## Serine/threonine-protein phosphatase 6 regulatory ankyrin repeat subunit C (Ankrd52) in Mus musculus [Q8BTI7]

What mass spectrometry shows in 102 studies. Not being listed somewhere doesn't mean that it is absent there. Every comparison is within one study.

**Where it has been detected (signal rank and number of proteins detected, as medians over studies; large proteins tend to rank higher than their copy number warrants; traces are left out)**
  immortalized macrophages — no. 1300 of 4900 (1 study)
  γδT17 cells — no. 2000 of 6100 (1 study)
  activated CD4+ T cells — no. 1900 of 4600 (2 studies, 1300 to 2400)
  blood progenitor cells — no. 2500 of 8300 (1 study)
  ML-1 cells — no. 2400 of 7000 (1 study)
  immortalized bone marrow-derived macrophages — no. 2100 of 5100 (1 study)
  E0771 cells — no. 2300 of 6000 (1 study)
  Th2 cells — no. 2700 of 7200 (2 studies, 2400 to 2900)
  B cells — no. 2800 of 7500 (1 study)
  NSC-34 cells — no. 2600 of 6300 (1 study)
  cytotoxic T cells — no. 3000 of 6600 (5 studies, 1800 to 4500)
  embryonic fibroblasts — no. 3000 of 6400 (16 studies, middle half 2400 to 4000)
  Ba/F3 cells — no. 2700 of 5300 (2 studies, 2600 to 2800)
  N9 microglia — no. 3000 of 6300 (1 study)
  skeletal muscle — no. 2600 of 4700 (2 studies, 550 to 4700)
  activated B cells — no. 3400 of 7800 (2 studies, 3100 to 3800)
  colon epithelial cells — no. 2700 of 4700 (1 study)
  B16-F10 cells — no. 3400 of 7400 (1 study)
  dorsal root ganglion — no. 3800 of 8800 (2 studies, 3200 to 4400)
  primary myoblasts — no. 3400 of 6000 (1 study)
  posterior presomitic mesoderm — no. 3800 of 7400 (1 study)
  bone marrow-derived macrophages — no. 3900 of 7800 (3 studies, 3300 to 4700)
  mini-oocytes — no. 3400 of 6000 (1 study)
  cortical astrocytes — no. 3600 of 6500 (1 study)
  MutuDC cells — no. 3600 of 6400 (1 study)
  anterior presomitic mesoderm — no. 3900 of 7500 (1 study)
  somites — no. 4000 of 7500 (1 study)
  IMG microglial cells — no. 4100 of 7700 (2 studies, 3800 to 4500)
  C2C12 cells — no. 3700 of 6100 (2 studies, 3400 to 3900)
  T cells — no. 4100 of 7400 (1 study)
  lymph node T cells — no. 4000 of 7000 (1 study)
  iKras PDAC cells — no. 3400 of 5100 (1 study)
  CD8+ T cells — no. 4000 of 6900 (6 studies, 2500 to 4900)
  BV-2 cells — no. 4100 of 7100 (2 studies, 3700 to 4600)
  CD4+ T cells — no. 4200 of 7400 (3 studies, 3000 to 4900)
  primary neurons — no. 4800 of 9200 (1 study)
  NIH-3T3 cells — no. 4200 of 6800 (1 study)
  pancreatic epithelial cells — no. 3700 of 5400 (1 study)
  AML cells — no. 3800 of 5600 (1 study)
  tenocytes — no. 4000 of 6200 (1 study)
  BMA3.1A7 cells — no. 3900 of 5500 (1 study)
  hepatoma cells — no. 4800 of 8600 (1 study)
  bone marrow inflammatory monocytes — no. 4500 of 6700 (1 study)
  MIN6 cells — no. 5000 of 8300 (1 study)
  brown adipose tissue — no. 5100 of 7900 (1 study)
  visceral adipose tissue — no. 5400 of 8700 (1 study)
  spinal cord macrophages — no. 5300 of 8400 (1 study)
  podocytes — no. 5000 of 7400 (1 study)
  spermatocytes — no. 4900 of 7000 (1 study)
  Hepa 1-6 cells — no. 5200 of 7800 (1 study)
  subcutaneous adipose tissue — no. 5500 of 8700 (1 study)
  brain — no. 6200 of 9700 (2 studies, 6000 to 6400)
  liver — no. 6000 of 8600 (3 studies, 4000 to 7200)
  kidney — no. 7000 of 11000 (1 study)

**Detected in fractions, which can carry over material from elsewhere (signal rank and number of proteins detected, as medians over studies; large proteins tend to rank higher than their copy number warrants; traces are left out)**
  bone marrow, cytoplasm — no. 1600 of 8000 (1 study)

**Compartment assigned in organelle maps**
  cytoplasm — liver

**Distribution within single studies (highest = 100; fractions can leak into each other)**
  dorsal root ganglion 100, dorsal spinal cord 8

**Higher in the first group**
  LPS + IL-4 stimulation vs naive — primary B cells from mouse lymph nodes, activated in culture — quantified only in LPS + IL-4 (n=3)
  activated vs naive — primary B cells from mouse lymph nodes — 58-fold (n=3)
  LPS and IL-4 (24 h) vs naive — CD19+ B cells sorted from lymph nodes of adult C57BL/6 mice — 38-fold (n=3)
  anti-CD40 (40 h) vs naive — B cells purified from lymph nodes of adult C57BL/6 mice — quantified only in CD40 (n=3)
  anti-CD40 + IL-4 (40 h) vs naive — B cells purified from lymph nodes of adult C57BL/6 mice — quantified only in CD40 + IL-4 (n=3)
  anti-IgM (40 h) vs naive — B cells purified from lymph nodes of adult C57BL/6 mice — quantified only in IgM (n=3)
  anti-IgM + anti-CD40 (40 h) vs naive — B cells purified from lymph nodes of adult C57BL/6 mice — quantified only in IgM + CD40 (n=3); this study has 2 more such comparisons
  leukemia with heterozygous mutant IL7R vs control pro/pre-B cells — sorted CD45-intermediate B220-intermediate IgM-negative pro- and pre-B cell precursors from bone marrow of mice — 4.7-fold (n=3)
  leukemia with homozygous mutant IL7R vs control pro/pre-B cells — sorted CD45-intermediate B220-intermediate IgM-negative pro- and pre-B cell precursors from bone marrow of mice — 4-fold (n=3)
  CD3/CD28 activation for 24 h vs non-stimulated, empty vector — primary CD4+ T cells from mice transduced with an empty vector — 1.5-fold (n=4)
  CD3/CD28 activation for 48 h vs non-stimulated, empty vector — primary CD4+ T cells from mice transduced with an empty vector — 1.6-fold (n=4)
  Dot1l knockout vs wild type — mouse CD8 T cells activated and expanded in culture for 8 days — 1.5-fold (n=4)
  CD3/CD28 stimulation for 48 h vs not stimulated, Foxk1 knockout — CD8+ T cells from wild-type mice — 5.6-fold (n=4)
  Alpk3 W1538X mutant (control AAV9) vs wild type — hearts of adult C57BL/6J mice — 2.4-fold (n=5)
  ethanol vs untreated, in Bbs4 knockout cells — mouse kidney medullary (KM) cells — quantified only in Bbs4 KO EtOH (n=3)
  IL-4 and IL-33 vs untreated — cultured primary mouse mast cells — 3.3-fold (n=4)
  IgE, IL-4 and IL-33 vs untreated — cultured primary mouse mast cells — 2.1-fold (n=4)

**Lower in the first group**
  Myc knockout vs control — splenic follicular B cells from mice, sorted and activated in culture with anti-IgM and IL-4 for 24 h — 1.6-fold (n=3)
  rapamycin vs no rapamycin, both with anti-IgM + anti-CD40 + IL-4 — primary B cells from mouse lymph nodes, activated in culture — 2.2-fold (n=3)
  quizartinib (24 h) vs untreated — mouse Ba/F3 cells expressing FLT3-ITD with the insertion in the juxtamembrane domain — 4.2-fold (n=4)
  quizartinib (24 h) vs untreated — mouse Ba/F3 cells expressing FLT3-ITD with the insertion in the tyrosine kinase domain — 2.8-fold (n=4)
  LPS plus dexamethasone vs LPS alone (24 h) — bone marrow-derived macrophages differentiated in vitro with M-CSF from C57BL/6J mice — 1.8-fold (n=4)
  Zbed6 knockout vs wild type — C2C12 mouse myoblast cells — 1.6-fold
  DSS colitis day 10 vs healthy — decellularized extracellular matrix of colon from mice — 4-fold (n=5)
  Usp30 knockout vs wild type, both restimulated with anti-CD3 for 4.5 h plus cycloheximide — in vitro activated cytotoxic T lymphocytes from mouse, maintained in IL-2 — 1.6-fold (n=4)
  cycloheximide vs none, during 4.5 h anti-CD3 restimulation, Usp30 knockout — in vitro activated cytotoxic T lymphocytes from mouse, maintained in IL-2 — 1.5-fold (n=4)
  CYLD-deficient vs wild-type, day 3 of reprogramming — mouse embryonic fibroblasts and early iPSC colonies during reprogramming with Yamanaka factors — 1.6-fold (n=3)
  CYLD-deficient vs wild-type, day 4 of reprogramming — mouse embryonic fibroblasts and early iPSC colonies during reprogramming with Yamanaka factors — 2-fold (n=3)
  6-AN/Cys@ZIF-8 (24 h) vs untreated — mouse Hepa1-6 hepatoma cells — 1.9-fold (n=4)
  LPS (6 h) vs untreated — immortalized mouse macrophages (wild type) — 2.6-fold (n=3)
  LPS (6 h) vs untreated, in MARCKS knockout cells — immortalized mouse macrophages with CRISPR MARCKS knockout — 2.3-fold (n=3)
  LPS (24 h) vs untreated, in MARCKS knockout cells — immortalized mouse macrophages with CRISPR MARCKS knockout — 1.8-fold (n=3)
  IgE and IL-4 vs untreated — cultured primary mouse mast cells — quantified only in untreated (n=4)
  Ndufs4 knockout vs non-targeting control — allograft tumors of mouse melanoma cells grown in C57BL/6 mice — 1.3-fold (n=4)
  14-week-old vs 4-week-old females — sciatic nerve of C57BL/6J mice — quantified only in female 4 wk (n=3)
  zygotene vs leptotene spermatocytes — sorted male germ cells from mouse testis — 8.3-fold (n=3)
  4 weeks vs 1 week of age — spleen of C57BL/6J mice — 1.7-fold (n=10)

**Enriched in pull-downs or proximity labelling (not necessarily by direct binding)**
  wild-type bait pull-down vs control pull-down — affinity pull-downs from cultured mouse cells — quantified only in wild-type bait (n=3)
  ATG7(2) pull-down vs empty vector pull-down — anti-FLAG pull-downs from Atg7 knockout mouse embryonic fibroblasts — 2.1-fold (n=3)

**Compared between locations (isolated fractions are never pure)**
  dorsal spinal cord vs dorsal root ganglia — Mus musculus — 11-fold lower (n=6)